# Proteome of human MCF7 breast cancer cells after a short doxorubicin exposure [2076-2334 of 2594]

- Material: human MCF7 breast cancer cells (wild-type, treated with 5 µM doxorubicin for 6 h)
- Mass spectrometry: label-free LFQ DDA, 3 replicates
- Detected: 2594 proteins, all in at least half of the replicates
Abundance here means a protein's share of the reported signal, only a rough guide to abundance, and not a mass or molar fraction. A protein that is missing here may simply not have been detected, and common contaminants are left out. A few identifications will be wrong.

2076. FAHD2A/FAHD2B [Q96GK7] — 22 ppm
2077. PPP1CC [P36873] — 22 ppm
2078. ATXN10 [Q9UBB4] — 22 ppm
2079. CRYZ [Q08257] — 22 ppm
2080. UBE2V2 [Q15819] — 22 ppm, seen in 2 of 3
2081. HEXIM1 [O94992] — 22 ppm
2082. MAD2L1 [Q13257] — 22 ppm
2083. MPG [P29372] — 22 ppm
2084. TM9SF2 [Q99805] — 21 ppm, seen in 2 of 3
2085. SCO1 [O75880] — 21 ppm
2086. ADISSP [Q9GZN8] — 21 ppm
2087. LYPLA2 [O95372] — 21 ppm
2088. HNRNPLL [Q8WVV9] — 21 ppm
2089. LSM5 [Q9Y4Y9] — 21 ppm
2090. EPN1 [Q9Y6I3] — 21 ppm
2091. PPL [O60437] — 21 ppm
2092. FAHD1 [Q6P587] — 21 ppm
2093. ENOPH1 [Q9UHY7] — 21 ppm, seen in 2 of 3
2094. ROCK2 [O75116] — 21 ppm
2095. SULF2 [Q8IWU5] — 21 ppm, seen in 2 of 3
2096. SRPK2 [P78362] — 21 ppm
2097. EPS8L2 [Q9H6S3] — 21 ppm
2098. ARHGEF1 [Q92888] — 21 ppm
2099. LIN7C/LIN7A [Q9NUP9] — 21 ppm, seen in 2 of 3
2100. DDX20 [Q9UHI6] — 21 ppm
2101. CMTR1 [Q8N1G2] — 21 ppm
2102. SAFB2 [Q14151] — 21 ppm
2103. CUTA [O60888] — 21 ppm
2104. AGO2 [Q9UKV8] — 21 ppm
2105. HSPB8 [Q9UJY1] — 21 ppm, seen in 2 of 3
2106. NAA25 [Q14CX7] — 21 ppm
2107. CIAO2B [Q9Y3D0] — 21 ppm
2108. AKT1S1 [Q96B36] — 21 ppm
2109. STRN3 [Q13033] — 21 ppm
2110. CNPY3 [Q9BT09] — 21 ppm
2111. NDUFA2 [O43678] — 21 ppm, seen in 2 of 3
2112. OVCA2 [Q8WZ82] — 20 ppm
2113. COX17 [Q14061] — 20 ppm, seen in 2 of 3
2114. MAP7 [Q14244] — 20 ppm
2115. RPIA [P49247] — 20 ppm
2116. MRPS17 [Q9Y2R5] — 20 ppm
2117. NDUFAF2 [Q8N183] — 20 ppm
2118. HPCAL1/HPCA [P37235] — 20 ppm
2119. NUDT4 [Q9NZJ9] — 20 ppm
2120. RPL22L1 [Q6P5R6] — 20 ppm, seen in 2 of 3
2121. CCDC25 [Q86WR0] — 20 ppm
2122. CCNB1 [P14635] — 20 ppm
2123. XPC [Q01831] — 20 ppm
2124. EXOSC4 [Q9NPD3] — 20 ppm
2125. YIPF3 [Q9GZM5] — 20 ppm
2126. VPS28 [Q9UK41] — 20 ppm
2127. PPP2R5C [Q13362] — 20 ppm
2128. MRPL38 [Q96DV4] — 20 ppm
2129. RNASET2 [O00584] — 20 ppm
2130. POLD1 [P28340] — 20 ppm
2131. AMPD2 [Q01433] — 20 ppm
2132. RAB35 [Q15286] — 20 ppm
2133. ACSS3 [Q9H6R3] — 20 ppm
2134. SURF6 [O75683] — 20 ppm
2135. COG6 [Q9Y2V7] — 20 ppm
2136. DYNLT1 [P63172] — 20 ppm
2137. UBE2S [Q16763] — 20 ppm
2138. EXOC7 [Q9UPT5] — 20 ppm
2139. RACGAP1 [Q9H0H5] — 20 ppm
2140. PPP1R3D [O95685] — 20 ppm
2141. PRXL2A [Q9BRX8] — 19 ppm
2142. HPDL [Q96IR7] — 19 ppm
2143. COPS7A [Q9UBW8] — 19 ppm
2144. EIF2B5 [Q13144] — 19 ppm
2145. TBC1D15 [Q8TC07] — 19 ppm
2146. MRPS34 [P82930] — 19 ppm
2147. DPM3 [Q9P2X0] — 19 ppm
2148. AGK [Q53H12] — 19 ppm
2149. COLGALT1 [Q8NBJ5] — 19 ppm
2150. RHEB [Q15382] — 19 ppm
2151. MDP1 [Q86V88] — 19 ppm
2152. TTC9C [Q8N5M4] — 19 ppm
2153. CDC42BPB [Q9Y5S2] — 19 ppm
2154. CUL1 [Q13616] — 19 ppm
2155. MAPT [P10636] — 19 ppm
2156. VPS4B [O75351] — 19 ppm
2157. EEFSEC [P57772] — 19 ppm
2158. MRPL22 [Q9NWU5] — 19 ppm
2159. PRR14L [Q5THK1] — 19 ppm
2160. CDK5 [Q00535] — 19 ppm
2161. LSR [Q86X29] — 19 ppm
2162. RSF1 [Q96T23] — 19 ppm
2163. POLR2E [P19388] — 19 ppm
2164. ZNF595/ZNF732/ZNF519/… [Q8IYB9] — 19 ppm
2165. NDUFA3 [O95167] — 19 ppm
2166. WASHC2A/WASHC2C [Q641Q2] — 19 ppm
2167. QPRT [Q15274] — 19 ppm
2168. SDF4 [Q9BRK5] — 19 ppm
2169. NT5C [Q8TCD5] — 19 ppm
2170. DHX29 [Q7Z478] — 19 ppm, seen in 2 of 3
2171. STX17 [P56962] — 18 ppm
2172. MBOAT7 [Q96N66] — 18 ppm
2173. RRP1B [Q14684] — 18 ppm
2174. ILK [Q13418] — 18 ppm
2175. PSMF1 [Q92530] — 18 ppm
2176. ZC3H4 [Q9UPT8] — 18 ppm
2177. NOL11 [Q9H8H0] — 18 ppm
2178. NIF3L1 [Q9GZT8] — 18 ppm
2179. NOP9 [Q86U38] — 18 ppm
2180. ARL2 [P36404] — 18 ppm
2181. TBC1D9B [Q66K14] — 18 ppm
2182. EXOC4 [Q96A65] — 18 ppm
2183. UCK2 [Q9BZX2] — 18 ppm
2184. DDX41 [Q9UJV9] — 18 ppm
2185. VPS33B [Q9H267] — 18 ppm
2186. CMC2 [Q9NRP2] — 18 ppm
2187. MRPL48 [Q96GC5] — 18 ppm
2188. DHRS7 [Q9Y394] — 18 ppm
2189. WDR4 [P57081] — 18 ppm
2190. ACOX1 [Q15067] — 18 ppm
2191. GCDH [Q92947] — 18 ppm
2192. RNF20 [Q5VTR2] — 18 ppm
2193. NHLRC2 [Q8NBF2] — 18 ppm, seen in 2 of 3
2194. PHIP [Q8WWQ0] — 18 ppm
2195. MISP [Q8IVT2] — 18 ppm
2196. TRIR [Q9BQ61] — 18 ppm
2197. CSNK1D/CSNK1E [P48730] — 18 ppm
2198. MCCC1 [Q96RQ3] — 18 ppm, seen in 2 of 3
2199. MRPL14 [Q6P1L8] — 18 ppm
2200. NUDT9 [Q9BW91] — 17 ppm, seen in 2 of 3
2201. TJP3 [O95049] — 17 ppm
2202. NDUFS6 [O75380] — 17 ppm
2203. HSPA2 [P54652] — 17 ppm
2204. NIP7 [Q9Y221] — 17 ppm, seen in 2 of 3
2205. PPFIA1 [Q13136] — 17 ppm
2206. UBE2T [Q9NPD8] — 17 ppm, seen in 2 of 3
2207. MORF4L1 [Q9UBU8] — 17 ppm
2208. NTPCR [Q9BSD7] — 17 ppm
2209. ENAH [Q8N8S7] — 17 ppm
2210. RMDN3 [Q96TC7] — 17 ppm, seen in 2 of 3
2211. PPM1D [O15297] — 17 ppm
2212. DDX47 [Q9H0S4] — 17 ppm
2213. NECTIN2 [Q92692] — 17 ppm
2214. DPP9 [Q86TI2] — 17 ppm
2215. MTX1 [Q13505] — 17 ppm
2216. EXOSC6 [Q5RKV6] — 17 ppm, seen in 2 of 3
2217. RBBP9 [O75884] — 17 ppm
2218. PPCS [Q9HAB8] — 17 ppm, seen in 2 of 3
2219. MRPL21 [Q7Z2W9] — 17 ppm
2220. FKBP9 [O95302] — 17 ppm
2221. TTC1 [Q99614] — 17 ppm, seen in 2 of 3
2222. CNOT3 [O75175] — 17 ppm
2223. GON7 [Q9BXV9] — 17 ppm, seen in 2 of 3
2224. ZC3H11A [O75152] — 17 ppm
2225. CRNKL1 [Q9BZJ0] — 17 ppm
2226. RPS6KA3 [P51812] — 17 ppm
2227. THOC3 [Q96J01] — 17 ppm, seen in 2 of 3
2228. ZPR1 [O75312] — 17 ppm
2229. AGR3 [Q8TD06] — 17 ppm
2230. LRBA [P50851] — 17 ppm
2231. NUP85 [Q9BW27] — 17 ppm
2232. UBE2G2 [P60604] — 17 ppm, seen in 2 of 3
2233. UBL7 [Q96S82] — 17 ppm
2234. GPKOW [Q92917] — 17 ppm
2235. RAB4A [P20338] — 16 ppm
2236. ITGAV [P06756] — 16 ppm
2237. RPS27L [Q71UM5] — 16 ppm, seen in 2 of 3
2238. CISD2 [Q8N5K1] — 16 ppm
2239. CNOT2 [Q9NZN8] — 16 ppm
2240. ARMCX3 [Q9UH62] — 16 ppm
2241. NUP43 [Q8NFH3] — 16 ppm
2242. LSM1 [O15116] — 16 ppm
2243. TBL1XR1 [Q9BZK7] — 16 ppm, seen in 2 of 3
2244. OGFR [Q9NZT2] — 16 ppm, seen in 2 of 3
2245. TMX2 [Q9Y320] — 16 ppm
2246. PLD3 [Q8IV08] — 16 ppm
2247. AIF1L [Q9BQI0] — 16 ppm
2248. TIMM10 [P62072] — 16 ppm, seen in 2 of 3
2249. S100A16 [Q96FQ6] — 16 ppm, seen in 2 of 3
2250. EXOSC1 [Q9Y3B2] — 16 ppm
2251. WASHC4 [Q2M389] — 16 ppm
2252. NDUFS7 [O75251] — 16 ppm
2253. BAZ1A [Q9NRL2] — 16 ppm
2254. COX20 [Q5RI15] — 16 ppm
2255. LAMP2 [P13473] — 16 ppm, seen in 2 of 3
2256. NUMB [P49757] — 16 ppm
2257. POGZ [Q7Z3K3] — 16 ppm
2258. SCYL2 [Q6P3W7] — 16 ppm
2259. COG4 [Q9H9E3] — 16 ppm
2260. IRF3 [Q14653] — 16 ppm, seen in 2 of 3
2261. RING1 [Q06587] — 16 ppm, seen in 2 of 3
2262. ACSF2 [Q96CM8] — 16 ppm
2263. OXCT1 [P55809] — 16 ppm, seen in 2 of 3
2264. PDK3 [Q15120] — 15 ppm
2265. DCTN4 [Q9UJW0] — 15 ppm, seen in 2 of 3
2266. AAMDC [Q9H7C9] — 15 ppm
2267. ARRB1 [P49407] — 15 ppm, seen in 2 of 3
2268. CDK9 [P50750] — 15 ppm
2269. TMED4 [Q7Z7H5] — 15 ppm, seen in 2 of 3
2270. EFL1 [Q7Z2Z2] — 15 ppm
2271. MRPS23 [Q9Y3D9] — 15 ppm, seen in 2 of 3
2272. EIF2B2 [P49770] — 15 ppm, seen in 2 of 3
2273. PIN4 [Q9Y237] — 15 ppm
2274. SMAP1 [Q8IYB5] — 15 ppm, seen in 2 of 3
2275. DRG2 [P55039] — 15 ppm, seen in 2 of 3
2276. CDIPT [O14735] — 15 ppm, seen in 2 of 3
2277. KIF4A [O95239] — 15 ppm
2278. PDCD11 [Q14690] — 15 ppm
2279. GAR1 [Q9NY12] — 15 ppm, seen in 2 of 3
2280. MCMBP [Q9BTE3] — 15 ppm, seen in 2 of 3
2281. COG1 [Q8WTW3] — 15 ppm
2282. TM9SF3 [Q9HD45] — 15 ppm, seen in 2 of 3
2283. HK2 [P52789] — 15 ppm
2284. NFIC [P08651] — 15 ppm
2285. P4HA1 [P13674] — 15 ppm
2286. RPE/RPEL1 [Q96AT9] — 15 ppm, seen in 2 of 3
2287. DNAJC13 [O75165] — 15 ppm
2288. NOL6 [Q9H6R4] — 15 ppm
2289. LRSAM1 [Q6UWE0] — 15 ppm
2290. ANXA9 [O76027] — 14 ppm, seen in 2 of 3
2291. MRPL39 [Q9NYK5] — 14 ppm, seen in 2 of 3
2292. COASY [Q13057] — 14 ppm
2293. ATP2B1 [P20020] — 14 ppm
2294. RNASEH2A [O75792] — 14 ppm
2295. HDHD3 [Q9BSH5] — 14 ppm, seen in 2 of 3
2296. APIP [Q96GX9] — 14 ppm
2297. TM7SF2 [O76062] — 14 ppm
2298. SMG9 [Q9H0W8] — 14 ppm, seen in 2 of 3
2299. RIF1 [Q5UIP0] — 14 ppm
2300. PLBD2 [Q8NHP8] — 14 ppm, seen in 2 of 3
2301. SEPHS2 [Q99611] — 14 ppm
2302. SPCS3 [P61009] — 14 ppm, seen in 2 of 3
2303. UTP4 [Q969X6] — 14 ppm
2304. TMCO1 [Q9UM00] — 14 ppm, seen in 2 of 3
2305. SAP30BP [Q9UHR5] — 14 ppm
2306. SEMA4C [Q9C0C4] — 14 ppm
2307. MRPL24 [Q96A35] — 14 ppm
2308. GEMIN4 [P57678] — 14 ppm
2309. POLR2I [P36954] — 14 ppm
2310. GID8 [Q9NWU2] — 14 ppm
2311. MIX23 [Q4VC31] — 14 ppm, seen in 2 of 3
2312. TAOK2 [Q9UL54] — 14 ppm
2313. MEPCE [Q7L2J0] — 14 ppm, seen in 2 of 3
2314. EPM2AIP1 [Q7L775] — 14 ppm
2315. EML2 [O95834] — 13 ppm, seen in 2 of 3
2316. TPP2 [P29144] — 13 ppm, seen in 2 of 3
2317. CIAO1 [O76071] — 13 ppm
2318. TOMM34 [Q15785] — 13 ppm, seen in 2 of 3
2319. SAMM50 [Q9Y512] — 13 ppm
2320. WASHC5 [Q12768] — 13 ppm, seen in 2 of 3
2321. COA4 [Q9NYJ1] — 13 ppm, seen in 2 of 3
2322. HIKESHI [Q53FT3] — 13 ppm
2323. NPM3 [O75607] — 13 ppm, seen in 2 of 3
2324. IGBP1 [P78318] — 13 ppm
2325. CHCHD5 [Q9BSY4] — 13 ppm, seen in 2 of 3
2326. SPAG7 [O75391] — 13 ppm
2327. HIP1 [O00291] — 13 ppm, seen in 2 of 3
2328. IMPA1 [P29218] — 13 ppm
2329. MYO1D [O94832] — 13 ppm, seen in 2 of 3
2330. PDCL3 [Q9H2J4] — 13 ppm, seen in 2 of 3
2331. TMED8 [Q6PL24] — 13 ppm, seen in 2 of 3
2332. PIGT [Q969N2] — 13 ppm
2333. AKAP8L [Q9ULX6] — 13 ppm
2334. CD276 [Q5ZPR3] — 13 ppm, seen in 2 of 3